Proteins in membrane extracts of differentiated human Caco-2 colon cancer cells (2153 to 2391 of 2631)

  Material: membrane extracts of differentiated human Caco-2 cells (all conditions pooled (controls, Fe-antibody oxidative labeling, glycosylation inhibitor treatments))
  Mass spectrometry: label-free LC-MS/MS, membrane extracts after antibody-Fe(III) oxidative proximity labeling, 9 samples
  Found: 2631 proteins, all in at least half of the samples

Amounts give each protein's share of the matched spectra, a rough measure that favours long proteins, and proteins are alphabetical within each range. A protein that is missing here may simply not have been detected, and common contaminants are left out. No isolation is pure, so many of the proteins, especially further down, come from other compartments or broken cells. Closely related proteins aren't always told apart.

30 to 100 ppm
  Protein ABHD13 (ABHD13); known location: membrane
  Alkaline ceramidase 3 (ACER3); known location: endoplasmic reticulum and Golgi
  Peroxisomal acyl-coenzyme A oxidase 1 (ACOX1); known location: peroxisome
  Alcohol dehydrogenase class-3 (ADH5); known location: cytoplasm
  Activator of 90 kDa heat shock protein ATPase homolog 1 (AHSA1); known location: cytoplasm and cytosol
  Aldo-keto reductase family 1 member C3 (AKR1C3); known location: cytoplasm
  Fructose-bisphosphate aldolase C (ALDOC)
  Ankyrin repeat and LEM domain-containing protein 2 (ANKLE2); known location: endoplasmic reticulum
  AP-3 complex subunit delta-1 (AP3D1); known location: cytoplasm and Golgi
  Apoptosis inhibitor 5 (API5); known location: nucleus and cytoplasm
  Rho guanine nucleotide exchange factor 1 (ARHGEF1); known location: cytoplasm and membrane
  Argininosuccinate synthase (ASS1); known location: cytoplasm and cytosol
  V-type proton ATPase subunit H (ATP6V1H); known location: cytoplasmic vesicle and clathrin-coated vesicle membrane
  Ataxin-10 (ATXN10); known location: cytoplasm and perinuclear region
  Beta-1,4-galactosyltransferase 5 (B4GALT5); known location: Golgi
  Bcl-2-like protein 1 (BCL2L1); known location: mitochondrion and cytoplasmic vesicle
  Ribosome biogenesis protein BRX1 homolog (BRIX1); known location: nucleus and nucleolus
  Type III endosome membrane protein TEMP (C1orf210); known location: membrane and early endosome
  Complement C4-A (C4A); known location: secreted and synapse
  Adenylyl cyclase-associated protein 1 (CAP1); known location: cell membrane
  F-actin-capping protein subunit alpha-1 (CAPZA1); known location: cytoplasm and cytoskeleton
  Carbonyl reductase [NADPH] 1 (CBR1); known location: cytoplasm
  Chromobox protein homolog 3 (CBX3); known location: nucleus
  Threonylcarbamoyladenosine tRNA methylthiotransferase (CDKAL1); known location: endoplasmic reticulum
  Cell surface hyaluronidase CEMIP2 (CEMIP2); known location: cell membrane
  Cholinephosphotransferase 1 (CHPT1); known location: Golgi
  Carbohydrate sulfotransferase 12 (CHST12); known location: Golgi
  Claudin-4 (CLDN4); known location: cell junction and tight junction
  UMP-CMP kinase (CMPK1); known location: nucleus and cytoplasm
  CKLF-like MARVEL transmembrane domain-containing protein 7 (CMTM7); known location: membrane
  Protein cornichon homolog 1 (CNIH1); known location: endoplasmic reticulum and Golgi
  Metal transporter CNNM2 (CNNM2); known location: cell membrane
  Cytochrome c oxidase assembly protein COX14 (COX14); known location: mitochondrion
  Oxygen-dependent coproporphyrinogen-III oxidase, mitochondrial (CPOX); known location: mitochondrion
  CTD nuclear envelope phosphatase 1 (CTDNEP1); known location: endoplasmic reticulum and nucleus
  Diacylglycerol lipase-alpha (DAGLA); known location: cell membrane and postsynaptic density membrane
  DEP domain-containing protein 7 (DEPDC7)
  Decreased expression in renal and prostate cancer protein (DERPC); known location: nucleus
  Dehydrogenase/reductase SDR family member 1 (DHRS1); known location: endoplasmic reticulum
  Dehydrogenase/reductase SDR family member 13 (DHRS13); known location: secreted
  DnaJ homolog subfamily B member 6 (DNAJB6); known location: cytoplasm and perinuclear region
  DnaJ homolog subfamily C member 16 (DNAJC16); known location: endoplasmic reticulum
  Dolichol kinase (DOLK); known location: endoplasmic reticulum
  Dolichol-phosphate mannosyltransferase subunit 3 (DPM3); known location: endoplasmic reticulum
  Protein dpy-30 homolog (DPY30); known location: nucleus and Golgi
  Developmentally-regulated GTP-binding protein 1 (DRG1); known location: nucleus and cytoplasm
  Cytoplasmic dynein 1 light intermediate chain 2 (DYNC1LI2); known location: cytoplasm and cytoskeleton
  Enhancer of mRNA-decapping protein 3 (EDC3); known location: cytoplasm and p-body
  116 kDa U5 small nuclear ribonucleoprotein component (EFTUD2); known location: nucleus
  Etoposide-induced protein 2.4 homolog (EI24); known location: nucleus and cytoplasm
  Eukaryotic translation initiation factor 3 subunit L (EIF3L); known location: cytoplasm
  Very long chain fatty acid elongase 5 (ELOVL5); known location: endoplasmic reticulum and cell projection
  ER membrane protein complex subunit 8 (EMC8); known location: endoplasmic reticulum
  Bifunctional epoxide hydrolase 2 (EPHX2); known location: cytoplasm and peroxisome
  S-formylglutathione hydrolase (ESD); known location: cytoplasm and cytoplasmic vesicle
  Eukaryotic peptide chain release factor subunit 1 (ETF1); known location: cytoplasm
  Exocyst complex component 6 (EXOC6); known location: cytoplasm and perinuclear region
  Protein FAM210B, mitochondrial (FAM210B); known location: mitochondrion
  Protein FAM3A (FAM3A); known location: secreted
  Fatty acyl-CoA reductase 1 (FAR1); known location: peroxisome
  Phenylalanine--tRNA ligase beta subunit (FARSB); known location: cytoplasm
  Protein flightless-1 homolog (FLII); known location: nucleus and cytoplasm
  Flavin-containing monooxygenase 5 (FMO5); known location: microsome membrane and endoplasmic reticulum
  Fibronectin type III domain-containing protein 3B (FNDC3B); known location: membrane
  Tyrosine-protein kinase FRK (FRK); known location: cytoplasm and nucleus
  FUN14 domain-containing protein 1 (FUNDC1); known location: mitochondrion
  Ras GTPase-activating protein-binding protein 2 (G3BP2); known location: cytoplasm and stress granule
  Polypeptide N-acetylgalactosaminyltransferase 5 (GALNT5); known location: Golgi
  H/ACA ribonucleoprotein complex subunit 1 (GAR1); known location: nucleus and nucleolus
  Glutamyl-tRNA(Gln) amidotransferase subunit B, mitochondrial (GATB); known location: mitochondrion
  D-glucuronyl C5-epimerase (GLCE); known location: Golgi
  Glycolipid transfer protein domain-containing protein 2 (GLTPD2)
  Glycerate kinase (GLYCTK); known location: cytoplasm and mitochondrion
  Guanine nucleotide-binding protein G(q) subunit alpha (GNAQ); known location: cell membrane and Golgi
  N-acetylglucosamine-6-sulfatase (GNS); known location: lysosome
  Beta-glucuronidase (GUSB); known location: lysosome
  Glycogen [starch] synthase, muscle (GYS1)
  HEAT repeat-containing protein 5B (HEATR5B); known location: cytoplasm and perinuclear region
  Protein Hook homolog 1 (HOOK1); known location: cytoplasm and cytoskeleton
  Heat shock 70 kDa protein 13 (HSPA13); known location: microsome and endoplasmic reticulum
  Basement membrane-specific heparan sulfate proteoglycan core protein (HSPG2); known location: secreted and extracellular space
  Isocitrate dehydrogenase [NAD] subunit gamma, mitochondrial (IDH3G); known location: mitochondrion
  Interleukin-6 receptor subunit beta (IL6ST); known location: cell membrane and secreted
  Importin-11 (IPO11); known location: cytoplasm and nucleus
  Integrin alpha-1 (ITGA1); known location: membrane
  Integrin beta-6 (ITGB6); known location: cell membrane and cell junction
  Protein JTB (JTB); known location: membrane and mitochondrion
  3-ketodihydrosphingosine reductase (KDSR); known location: endoplasmic reticulum
  Kinesin-like protein KIF11 (KIF11); known location: cytoplasm and cytoskeleton
  Kinesin-like protein KIF13B (KIF13B); known location: cytoplasm and cytoskeleton
  Importin subunit alpha-3 (KPNA4); known location: cytoplasm and nucleus
  LINE-1 retrotransposable element ORF1 protein (L1RE1); known location: nucleus and nucleolus
  Ragulator complex protein LAMTOR3 (LAMTOR3); known location: late endosome membrane
  Plastin-2 (LCP1); known location: cytoplasm and cytoskeleton
  Alpha-2-macroglobulin receptor-associated protein (LRPAP1); known location: rough endoplasmic reticulum lumen and endoplasmic reticulum
  Large subunit GTPase 1 homolog (LSG1); known location: cytoplasm and endoplasmic reticulum
  Mannosyl-oligosaccharide 1,2-alpha-mannosidase IB (MAN1A2); known location: Golgi
  Dual specificity mitogen-activated protein kinase kinase 2 (MAP2K2); known location: cytoplasm and membrane
  Dual specificity mitogen-activated protein kinase kinase 3 (MAP2K3)
  Meprin A subunit alpha (MEP1A); known location: membrane
  Alpha-1,6-mannosylglycoprotein 6-beta-N-acetylglucosaminyltransferase A (MGAT5); known location: Golgi and secreted
  Large ribosomal subunit protein uL15m (MRPL15); known location: mitochondrion
  Large ribosomal subunit protein bL21m (MRPL21); known location: mitochondrion
  Large ribosomal subunit protein uL23m (MRPL23); known location: mitochondrion
  Large ribosomal subunit protein mL38 (MRPL38); known location: mitochondrion
  Large ribosomal subunit protein mL45 (MRPL45); known location: mitochondrion
  Large ribosomal subunit protein mL53 (MRPL53); known location: mitochondrion
  Small ribosomal subunit protein mS27 (MRPS27); known location: cytoplasm and mitochondrion
  Small ribosomal subunit protein bS1m (MRPS28); known location: mitochondrion
  Small ribosomal subunit protein mS35 (MRPS35); known location: mitochondrion
  Small ribosomal subunit protein uS5m (MRPS5); known location: mitochondrion
  Small ribosomal subunit protein bS6m (MRPS6); known location: mitochondrion
  Methylsterol monooxygenase 1 (MSMO1); known location: endoplasmic reticulum
  Macrophage-stimulating protein receptor (MST1R); known location: membrane
  Nucleosome assembly protein 1-like 1 (NAP1L1); known location: nucleus and melanosome
  Ubiquitin-like protein NEDD8 (NEDD8); known location: nucleus
  Negative elongation factor A (NELFA); known location: nucleus
  Nucleolar complex protein 2 homolog (NOC2L); known location: nucleus and nucleoplasm
  Nuclear pore complex protein Nup107 (NUP107); known location: nucleus and nuclear pore complex
  Nucleoporin p58/p45 (NUP58); known location: nucleus and nuclear pore complex
  OCIA domain-containing protein 2 (OCIAD2); known location: endosome and mitochondrion
  Calcium release-activated calcium channel protein 1 (ORAI1); known location: cell membrane and basolateral cell membrane
  ORM1-like protein 3 (ORMDL3); known location: endoplasmic reticulum
  Proliferating cell nuclear antigen (PCNA); known location: nucleus
  Programmed cell death protein 10 (PDCD10); known location: cytoplasm and Golgi
  Protein RRP5 homolog (PDCD11); known location: nucleus and nucleolus
  Phosphatidylethanolamine-binding protein 1 (PEBP1); known location: cytoplasm
  Peroxisomal membrane protein 11C (PEX11G); known location: peroxisome
  Peroxisome assembly protein 26 (PEX26); known location: peroxisome
  14 kDa phosphohistidine phosphatase (PHPT1); known location: cytoplasm
  Group XIIB secretory phospholipase A2-like protein (PLA2G12B); known location: secreted
  1-phosphatidylinositol 4,5-bisphosphate phosphodiesterase beta-1 (PLCB1); known location: nucleus and cytoplasm
  Protein O-glucosyltransferase 3 (POGLUT3); known location: endoplasmic reticulum
  DNA-directed RNA polymerase, mitochondrial (POLRMT); known location: mitochondrion
  Nuclear envelope pore membrane protein POM 121C (POM121C); known location: nucleus and nuclear pore complex
  Protein O-linked-mannose beta-1,4-N-acetylglucosaminyltransferase 2 (POMGNT2); known location: endoplasmic reticulum
  POTE ankyrin domain family member E (POTEE)
  Inorganic pyrophosphatase 2, mitochondrial (PPA2); known location: mitochondrion
  Protein phosphatase 1 regulatory subunit 12A (PPP1R12A); known location: cytoplasm and cytoskeleton
  Serine/threonine-protein phosphatase 2A 56 kDa regulatory subunit delta isoform (PPP2R5D); known location: cytoplasm and nucleus
  Proteasome subunit alpha type-2 (PSMA2); known location: cytoplasm and nucleus
  Proteasome subunit alpha type-5 (PSMA5); known location: cytoplasm and nucleus
  Proteasome subunit beta type-3 (PSMB3); known location: cytoplasm and nucleus
  Proteasome subunit beta type-6 (PSMB6); known location: cytoplasm and nucleus
  Protein tyrosine phosphatase type IVA 2 (PTP4A2); known location: cell membrane and early endosome
  Ras-related protein Rab-12 (RAB12); known location: recycling endosome membrane and lysosome
  Ras-related protein Rab-17 (RAB17); known location: recycling endosome membrane and melanosome
  Ras-related protein Rab-27A (RAB27A); known location: membrane and melanosome
  Ran-specific GTPase-activating protein (RANBP1)
  Regulator of chromosome condensation (RCC1); known location: nucleus and chromosome
  Retinol dehydrogenase 13 (RDH13); known location: mitochondrion
  Refilin-A (RFLNA); known location: cytoplasm and cytoskeleton
  Raftlin (RFTN1); known location: cell membrane and cytoplasm
  Rho-related GTP-binding protein RhoB (RHOB); known location: late endosome membrane and cell membrane
  RAD50-interacting protein 1 (RINT1); known location: cytoplasm and endoplasmic reticulum
  E3 ubiquitin-protein ligase RNF128 (RNF128); known location: cytoplasm and endomembrane system
  E3 ubiquitin-protein ligase RNF213 (RNF213); known location: cytoplasm and cytosol
  Rho-associated protein kinase 1 (ROCK1); known location: cytoplasm and cytoskeleton
  Ribosomal protein eS27-like (RPS27L)
  Small ribosomal subunit protein eS28 (RPS28); known location: cytoplasm and cytosol
  Small ribosomal subunit protein uS14 (RPS29); known location: cytoplasm and cytosol
  Ribosomal protein S6 kinase alpha-3 (RPS6KA3); known location: nucleus and cytoplasm
  Sterol regulatory element-binding protein cleavage-activating protein (SCAP); known location: endoplasmic reticulum and Golgi
  Sec1 family domain-containing protein 1 (SCFD1); known location: cytoplasm and endoplasmic reticulum
  Syntenin-2 (SDCBP2); known location: cytoplasm and nucleus
  Serine incorporator 5 (SERINC5); known location: cell membrane and cytoplasm
  Vesicle transport protein SFT2B (SFT2D2); known location: membrane
  Superkiller complex protein 3 (SKIC3); known location: cytoplasm and nucleus
  MFS-type transporter SLC18B1 (SLC18B1); known location: cytoplasmic vesicle and secretory vesicle membrane
  Electrogenic aspartate/glutamate antiporter SLC25A12, mitochondrial (SLC25A12); known location: mitochondrion
  Sodium-independent sulfate anion transporter (SLC26A11); known location: cell membrane and lysosome
  Equilibrative nucleoside transporter 3 (SLC29A3); known location: lysosome and late endosome membrane
  Large neutral amino acids transporter small subunit 4 (SLC43A2); known location: cell membrane and basolateral cell membrane
  SWI/SNF-related matrix-associated actin-dependent regulator of chromatin subfamily B member 1 (SMARCB1); known location: nucleus
  Small integral membrane protein 1 (SMIM1); known location: cell membrane
  Small nuclear ribonucleoprotein Sm D3 (SNRPD3); known location: cytoplasm and cytosol
  Small nuclear ribonucleoprotein E (SNRPE); known location: cytoplasm and cytosol
  Beta-2-syntrophin (SNTB2); known location: membrane and cytoplasmic vesicle
  Sorting nexin-13 (SNX13); known location: early endosome membrane
  Sorbitol dehydrogenase (SORD); known location: mitochondrion and cell projection
  Sortilin (SORT1); known location: Golgi and endosome membrane
  Cohesin subunit SA-2 (STAG2); known location: nucleus and chromosome
  Syntaxin-17 (STX17); known location: endoplasmic reticulum and smooth endoplasmic reticulum membrane
  SUN domain-containing ossification factor (SUCO); known location: rough endoplasmic reticulum membrane
  Sulfotransferase 1A3 (SULT1A3/SULT1A4); known location: cytoplasm
  ATP-dependent RNA helicase SUPV3L1, mitochondrial (SUPV3L1); known location: nucleus and mitochondrion
  Transforming acidic coiled-coil-containing protein 1 (TACC1); known location: cytoplasm and nucleus
  Antigen peptide transporter 2 (TAP2); known location: endoplasmic reticulum
  Threonine--tRNA ligase, mitochondrial (TARS2); known location: mitochondrion
  TBC1 domain family member 20 (TBC1D20); known location: membrane
  THO complex subunit 1 (THOC1); known location: nucleus and nucleoplasm
  Mitochondrial import inner membrane translocase subunit Tim10 (TIMM10); known location: mitochondrion
  Transmembrane protein 106C (TMEM106C); known location: endoplasmic reticulum and membrane
  Transmembrane protein 128 (TMEM128); known location: membrane
  Transmembrane protein 177 (TMEM177); known location: mitochondrion
  Transmembrane protein 223 (TMEM223); known location: mitochondrion
  Transmembrane protein 230 (TMEM230); known location: membrane and Golgi
  Transmembrane protein 263 (TMEM263); known location: membrane
  Cell cycle control protein 50B (TMEM30B); known location: cell membrane
  Transmembrane protein 35B (TMEM35B); known location: membrane
  Transmembrane protein 51 (TMEM51); known location: membrane
  Transmembrane protein 9B (TMEM9B); known location: lysosome and early endosome membrane
  Tumor necrosis factor receptor superfamily member 10A (TNFRSF10A); known location: cell membrane and membrane raft
  Tumor necrosis factor receptor superfamily member 21 (TNFRSF21); known location: cell membrane
  Two pore channel protein 1 (TPCN1); known location: lysosome and endosome membrane
  Two pore channel protein 2 (TPCN2); known location: late endosome membrane and lysosome
  Tripeptidyl-peptidase 2 (TPP2); known location: cytoplasm and nucleus
  Trafficking protein particle complex subunit 5 (TRAPPC5); known location: Golgi and endoplasmic reticulum
  Tetraspanin-15 (TSPAN15); known location: cell membrane and late endosome membrane
  Tubulin beta-4A chain (TUBB4A); known location: cytoplasm and cytoskeleton
  Tubulin beta-6 chain (TUBB6); known location: cytoplasm and cytoskeleton
  Gamma-tubulin complex component 2 (TUBGCP2); known location: cytoplasm and cytoskeleton
  Tyrosine-protein kinase receptor TYRO3 (TYRO3); known location: cell membrane
  S-adenosyl-L-methionine-dependent tRNA 4-demethylwyosine synthase TYW1 (TYW1)
  Vesicle-associated membrane protein 4 (VAMP4); known location: Golgi
  Vacuolar protein sorting-associated protein 28 homolog (VPS28); known location: cell membrane and late endosome membrane
  WD repeat-containing protein 46 (WDR46); known location: nucleus and nucleolus
  Palmitoyltransferase ZDHHC7 (ZDHHC7); known location: Golgi
  Cytoplasmic 60S subunit biogenesis factor ZNF622 (ZNF622); known location: cytoplasm and nucleus

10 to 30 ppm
  Aldehyde dehydrogenase 1A1 (ALDH1A1); known location: cytoplasm and cytosol
  Very long chain fatty acid elongase 7 (ELOVL7); known location: endoplasmic reticulum
  Galectin-2 (LGALS2)
  Low-density lipoprotein receptor-related protein 10 (LRP10); known location: membrane and coated pit
  Metastasis-associated in colon cancer protein 1 (MACC1); known location: cytoplasm and nucleus
  Mitochondrial calcium uniporter regulator 1 (MCUR1); known location: mitochondrion
  Small ribosomal subunit protein mS33 (MRPS33); known location: mitochondrion
  Cytochrome b (MT-CYB); known location: mitochondrion
  Poly(A) RNA polymerase, mitochondrial (MTPAP); known location: cytoplasm and mitochondrion
  Probable N-acetyltransferase 14 (NAT14); known location: membrane
  PDZ and LIM domain protein 2 (PDLIM2); known location: cytoplasm and nucleus
  6-phosphogluconolactonase (PGLS); known location: cytoplasm
  26S proteasome non-ATPase regulatory subunit 7 (PSMD7)
  Rab3 GTPase-activating protein catalytic subunit (RAB3GAP1); known location: cytoplasm and endoplasmic reticulum
  Sorting nexin-12 (SNX12); known location: membrane
  Stonin-2 (STON2); known location: cytoplasm and membrane
  Steryl-sulfatase (STS); known location: cytoplasmic vesicle and secretory vesicle
  Switch-associated protein 70 (SWAP70); known location: cytoplasm and cell membrane
  Tensin-3 (TNS3); known location: cell junction and focal adhesion
  E3 ubiquitin/ISG15 ligase TRIM25 (TRIM25); known location: cytoplasm and stress granule